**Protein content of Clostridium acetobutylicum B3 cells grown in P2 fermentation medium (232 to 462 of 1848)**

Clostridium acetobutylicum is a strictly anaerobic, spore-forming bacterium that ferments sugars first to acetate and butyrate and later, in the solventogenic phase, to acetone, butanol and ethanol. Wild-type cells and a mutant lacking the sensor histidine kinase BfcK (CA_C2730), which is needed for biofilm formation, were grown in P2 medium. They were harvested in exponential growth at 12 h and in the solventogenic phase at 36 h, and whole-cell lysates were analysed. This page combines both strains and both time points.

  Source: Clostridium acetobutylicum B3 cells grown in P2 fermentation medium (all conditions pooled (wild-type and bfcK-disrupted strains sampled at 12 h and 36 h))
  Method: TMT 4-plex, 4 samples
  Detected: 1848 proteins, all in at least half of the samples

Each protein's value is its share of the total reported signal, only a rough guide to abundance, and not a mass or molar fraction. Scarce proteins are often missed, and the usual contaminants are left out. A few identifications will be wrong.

gene_name	protein	abundance (%)
secD	Protein translocase subunit SecD	0.11
hisF	Imidazole glycerol phosphate synthase subunit HisF	0.11
ffh	Signal recognition particle protein	0.11
CA_C0638	Flagellar hook-length control protein FliK	0.11
rplB	Large ribosomal subunit protein uL2	0.11
CA_C1348	Transketolase	0.11
rho	Transcription termination factor Rho	0.11
CA_C3248	DUF3783 domain-containing protein	0.11
CA_C0667	Sugar-binding periplasmic protein	0.11
CA_C1052	Membrane protease subunit, stomatin/prohibitin homolog	0.11
cshA	DEAD-box ATP-dependent RNA helicase CshA	0.11
msmX	Multiple sugar-binding ABC-transporter, MSMX ATP-binding protein	0.11
CA_C3290	Iron-regulated ABC-type transporter membrane component (SufB)	0.11
CA_C2010	Predicted Fe-S oxidoreductase	0.11
pyrG	CTP synthase	0.11
CA_C2260	Spore coat polysaccharide biosynthesis protein, Pyridoxal-dependent enzyme	0.11
hisS	Histidine--tRNA ligase	0.11
trpS	Tryptophan--tRNA ligase	0.11
ddl	D-alanine--D-alanine ligase	0.1
CA_C2445	AICAR transformylase domain of PurH-like protein	0.1
CA_C0278	Aspartokinase	0.1
CA_C2565	NifU-related domain containing protein	0.1
nusA	Transcription termination/antitermination protein NusA	0.1
accD	Acetyl-coenzyme A carboxylase carboxyl transferase subunit beta	0.1
CA_C3244	Spore cortex-lytic enzyme, pre-pro-form (Diverged form of N-acetylmuramyl-L-alanine amidase) peptidoglycan-binding domain	0.1
fabF	3-oxoacyl-[acyl-carrier-protein] synthase 2	0.1
CA_C0268	ABC transporter ATP-binding protein	0.1
hflX	GTPase HflX	0.1
proA	Gamma-glutamyl phosphate reductase	0.1
rplE	Large ribosomal subunit protein uL5	0.1
leuC	3-isopropylmalate dehydratase large subunit	0.1
CA_C0479	UPF0210 protein CA_C0479	0.1
CA_C0869	Thioredoxin reductase	0.1
CA_C2584	Protein containing ChW-repeats	0.1
iorA	Indolepyruvate oxidoreductase subunit IorA	0.1
pheS	Phenylalanine--tRNA ligase alpha subunit	0.1
CA_C1593	Zn-binding lipoprotein related (Surface adhesin A), ADHS	0.1
CA_C1092	Predicted metal-dependent phosphoesterase (PHP family), YciV ortholog	0.1
ribD	Riboflavin biosynthesis protein RibD	0.1
pdc	Pyruvate decarboxylase	0.1
CA_C2994	Toxic anion resistance protein, TELA family, YCEH B.subtilis ortholog	0.1
galM	Aldose 1-epimerase	0.099
CA_C2367	Uncharacterized protein containing predicted cell adhesion domain and ChW-repeats	0.099
CA_C3683	Penicillin-binding protein 2 (Serine-type D-Ala-D-Ala carboxypeptidase)	0.099
rpsJ	Small ribosomal subunit protein uS10	0.098
prmA	Ribosomal protein L11 methyltransferase	0.098
dapF	Diaminopimelate epimerase	0.098
CA_C2569	NimC/NimA family protein	0.098
groES	Co-chaperonin GroES	0.098
CA_C3325	Periplasmic amino acid binding protein	0.098
glcK	Transcriptional regulators of NagC/XylR family	0.097
murE1	UDP-N-acetylmuramoyl-L-alanyl-D-glutamate--2,6-diaminopimelate ligase 1	0.097
hcp1	Hydroxylamine reductase 1	0.097
CA_P0070	HAD phosphatase superfamily protein	0.096
CA_P0129	Glycogen-binding regulatory subunit of S/T protein phosphatase I	0.096
cinA	Putative competence-damage inducible protein	0.096
rplN	Large ribosomal subunit protein uL14	0.096
pilT	PilT ATPase involved in pili biogenesis	0.096
CA_C1583	Predicted P-loop ATPase	0.095
CA_C3352	Membrane associated methyl-accepting chemotaxis protein with HAMP domain	0.095
topA	DNA topoisomerase 1	0.095
nadA	Quinolinate synthase	0.094
CA_C3371	2-enoate reductase (Two distinct NAD(FAD)-dependent dehydrogenase domains)	0.094
CA_C0688	1-acyl-sn-glycerol-3-phosphate acyltransferase	0.093
apeB	Probable M18 family aminopeptidase 2	0.093
CA_C2137	Cation transport P-type ATPase	0.093
lon	Lon protease	0.092
CA_C3537	Fragment of SECA	0.092
leuB	3-isopropylmalate dehydrogenase	0.091
CA_C1820	Phosphocarrier Protein (Hpr)	0.091
CA_C0433	Methyl-accepting chemotaxis protein	0.091
rplI	Large ribosomal subunit protein bL9	0.091
CA_C2315	dTDP-4-dehydrorhamnose reductase	0.091
CA_C2086	Stage III sporulation protein AH, SpoIIIAH	0.09
CA_C2498	Carbon monoxide dehydrogenase	0.09
CA_C2169	UDP-galactopyranose mutase	0.089
CA_C3072	Mannose-1-phosphate guanylyltransferase	0.089
CA_C1540	Uncharacterized ATP-grasp enzyme	0.089
mcsB	Protein-arginine kinase	0.089
gatB1	Aspartyl/glutamyl-tRNA(Asn/Gln) amidotransferase subunit B 1	0.089
CA_C2279	Heme biosynthesis (NirJ-2) family protein	0.088
spo0A	Stage 0 sporulation protein A homolog	0.088
CA_C2118	Cell division protein DivIVA	0.088
CA_C3281	ABC-type multidrug/protein/lipid transport system, ATPase component	0.088
CA_C0998	Homoserine dehydrogenase	0.088
CA_C0880	Periplasmic amino acid binding protein	0.087
CA_C1072	Fe-S oxidoreductase	0.087
murA2	UDP-N-acetylglucosamine 1-carboxyvinyltransferase 2	0.087
nadB	L-aspartate oxidase	0.087
lytR	Membrane bound transcriptional regulator of LytR family	0.087
sipS	Signal peptidase I	0.087
CA_C1013	FTSA related protein, predicted ATPases of the HSP70 family	0.086
CA_C3094	Uncharacterized consrved protein, associated with phosphate permease	0.086
rpsH	Small ribosomal subunit protein uS8	0.086
minD	Site-determining protein	0.086
spoVD	Stage V sporulation protein D, spoVD, FtsI/pbp family	0.086
CA_C2354	Nifs family aminotransferase	0.085
fabZ	3-hydroxyacyl-[acyl-carrier-protein] dehydratase FabZ	0.085
atpF	ATP synthase subunit b	0.085
CA_C0819	Phosphoribosylpyrophosphate synthetase	0.085
CA_C0313	Phage shock protein A	0.085
pbpA	Penicillin-binding protein 1A	0.085
CA_C0196	NADH-dependent flavine oxidoreductase	0.085
rplW	Large ribosomal subunit protein uL23	0.085
glgA	Glycogen synthase	0.085
aroA	3-phosphoshikimate 1-carboxyvinyltransferase	0.084
CA_P0137	Similar to C-ter. of UDP-glucuronosyltransferases, YpfP B.subtilis related	0.084
CA_C2059	Uncharacterized protein, YTFJ Bacillus subtilis ortholog	0.084
recA	Protein RecA	0.083
lonB	Endopeptidase La	0.083
dnaA	Chromosomal replication initiator protein DnaA	0.083
oppF	Oligopeptide ABC transporter, ATPase component	0.083
gshA	Glutamate--cysteine ligase	0.083
CA_C2758	Uncharacterized protein, YPUA B.subtilis ortholog	0.083
metN	Methionine import ATP-binding protein MetN	0.083
dnaN	Beta sliding clamp	0.082
bglA	Beta-glucosidase	0.082
rplU	Large ribosomal subunit protein bL21	0.082
trpC	Indole-3-glycerol phosphate synthase	0.082
CA_C0920	Tautomerase domain-containing protein	0.082
CA_C0767	Fe-S oxidoreductase	0.082
CA_C2433	HtrA-like serine protease (With PDZ domain)	0.081
CA_C2335	UTP--glucose-1-phosphate uridylyltransferase	0.081
ispG	4-hydroxy-3-methylbut-2-en-1-yl diphosphate synthase (flavodoxin)	0.081
CA_C2688	Alpha/beta superfamily hydrolase (Possible chloroperoxidase)	0.081
frr	Ribosome-recycling factor	0.08
asd	Aspartate-semialdehyde dehydrogenase	0.08
CA_C3587	DNA replication protein DnaD	0.08
proC	Pyrroline-5-carboxylate reductase	0.08
nadE	Glutamine-dependent NAD(+) synthetase	0.08
CA_C2405	Predicted glycosyltransferase	0.08
CA_P0059	Alcohol dehydrogenase	0.079
rplA	Large ribosomal subunit protein uL1	0.079
CA_C2330	Sugar transferase involved in lipopolysaccharide synthesis	0.079
xylB	Xylulose kinase	0.079
CA_C0482	Zn-dependent hydrolases of the metallo-beta-lactamase superfamily	0.079
deoB	Phosphopentomutase	0.078
CA_C2452	Flavodoxin	0.078
CA_C1014	IAA-like amino acid hydrolase	0.078
fabG	3-ketoacyl-acyl carrier protein reductase	0.078
CA_C3214	Stage V sporulation protein T, AbrB family transcriptional regulator	0.078
glgC	Glucose-1-phosphate adenylyltransferase	0.077
nusG	Transcription termination/antitermination protein NusG	0.077
CA_C1386	Zn-dependent hydrolases, glyoxylase family	0.077
apeA	Probable M18 family aminopeptidase 1	0.077
CA_C0814	3-oxoacyl-[acyl-carrier-protein] synthase III	0.077
potD	Spermidine/putrescine-binding periplasmic protein	0.077
aroC	Chorismate synthase	0.077
fmt	Methionyl-tRNA formyltransferase	0.077
CA_C2334	UDP-glucose 4-epimerase	0.076
trpD	Anthranilate phosphoribosyltransferase	0.076
hisC	Histidinol-phosphate aminotransferase	0.076
CA_C3155	Uncharacterized conserved protein, THY1 family	0.076
pyrH	Uridylate kinase	0.076
rpsR	Small ribosomal subunit protein bS18	0.076
accA	Acetyl-coenzyme A carboxylase carboxyl transferase subunit alpha	0.076
adk	Adenylate kinase	0.075
CA_C0499	Carboxyl-terminal protease	0.074
CA_C0970	Isopropylmalate synthase	0.074
CA_C2441	Ferrichrome-binding periplasmic protein	0.074
aspB	Aminotransferase	0.074
appA	Oligopeptide-binding protein, periplasmic component	0.074
grpE	Protein GrpE	0.073
CA_C2707	8-oxoguanine-DNA-glycosylase	0.073
cobB	NAD-dependent protein deacetylase	0.073
CA_C3595	Uncharacterized FAD-dependent dehydrogenase	0.073
mnmA	tRNA-specific 2-thiouridylase MnmA	0.073
CA_P0177	SpoOJ regulator, soj/para family	0.073
msrA	Peptide methionine sulfoxide reductase MsrA	0.073
seqY	Protein translocase subunit SecY	0.073
CA_C1687	Collagenase family protease	0.073
atpG	ATP synthase gamma chain	0.072
CA_C3580	Dioxygenase related to 2-nitropropane dioxygenase	0.072
CA_C3603	Transcriptional regulator, FadR family	0.072
CA_C1480	Predicted dehydrogenase	0.072
CA_C1796	Putative zinc metalloprotease CA_C1796	0.071
CA_C3036	Superfamily I DNA helicase	0.071
CA_C1720	Coenzyme A biosynthesis bifunctional protein CoaBC	0.071
CA_C2272	Predicted Zn-dependent hydrolase of metallo-beta-lactamase superfamily	0.071
CA_C0906	Alanyl-tRNA synthetase related protein	0.07
CA_C0690	Endoglucanase, aminopeptidase M42 family	0.07
CA_C3064	UDP-N-acetylglucosamine 2-epimerase	0.07
CA_C0958	Xre family DNA-binding domain and TPR-repeat-containing protein	0.07
mutS2	Endonuclease MutS2	0.07
dapB	4-hydroxy-tetrahydrodipicolinate reductase	0.07
glpX	Fructose-1,6-bisphosphatase	0.069
CA_C3032	Galactose mutarotase related enzyme	0.069
CA_C0146	Related to ABC transporter permease component	0.069
CA_C2288	Acyl-protein synthetase, luxE	0.069
CA_C2331	dTDP-4-dehydrorhamnose 3,5-epimerase	0.069
bsaA	Glutathione peroxidase	0.069
ansA	L-asparaginase	0.069
CA_C0334	Uncharacterized protein	0.069
rex	Redox-sensing transcriptional repressor Rex	0.069
CA_C0138	ABC transporter, ATP-binding component	0.069
rspD1	Small ribosomal subunit protein uS4A	0.069
spoOJ	Stage 0 sporulation J, ParB family of DNA-binding proteins	0.068
prfC	Peptide chain release factor 3	0.068
CA_C3334	Multimeric flavodoxin WrbA family protein	0.068
aroB	3-dehydroquinate synthase	0.068
CA_C2199	Uncharacterized protein, homolog of Cj1302 C.jejuni	0.068
codY	Global transcriptional regulator CodY	0.068
spsF	Spore coat polysaccharide biosynthesis protein F	0.068
CA_C1263	HD superfamily hydrolase, yqeK B.subtilis ortholog	0.068
CA_C2111	Fibronectin-binding protein	0.068
CA_C3264	Uncharacterized conserved protein, YTFJ B.subtilis ortholog	0.068
CA_C2414	Uncharacterized conserved protein, related to alpha-amylase/alpha-mannosidase	0.067
CA_C0792	D-amino acid aminotransferase	0.067
CA_C0116	Carbon monoxide dehydrogenase	0.067
ribH	6,7-dimethyl-8-ribityllumazine synthase	0.067
CA_C3545	Methyl-accepting chemotaxis protein	0.067
nagB	Glucosamine-6-phosphate deaminase	0.067
deoC	Deoxyribose-phosphate aldolase	0.066
infC	Translation initiation factor IF-3	0.066
CA_C1304	Uncharacterized conserved protein, predicted metal-binding	0.066
der	GTPase Der	0.066
hisE	Phosphoribosyl-ATP pyrophosphatase	0.066
CA_P0138	ATP-grasp domain-containing protein	0.066
CA_C0807	Cold shock protein	0.066
asnC	Transcriptional regulator, Lrp family	0.065
CA_C2458	2-oxoacid ferredoxin oxidoreductase, beta subunit	0.065
FlgK	Flagellar hook-associated protein FlgK	0.065
dacF	D-alanyl-D-alanine carboxypeptidase (Penicilin binding protein)	0.065
CA_C2249	C-terminal domain of asparagine synthase	0.065
clpP	ATP-dependent Clp protease proteolytic subunit	0.065
ftsA	Cell division protein FtsA	0.065
argJ2	Arginine biosynthesis bifunctional protein ArgJ 2	0.065
rplX	Large ribosomal subunit protein uL24	0.065
hpf	Ribosome hibernation promoting factor	0.065
CA_C0111	Glutamine-binding periplasmic protein fused to glutamine permease	0.064
rbr1	Rubrerythrin-1	0.064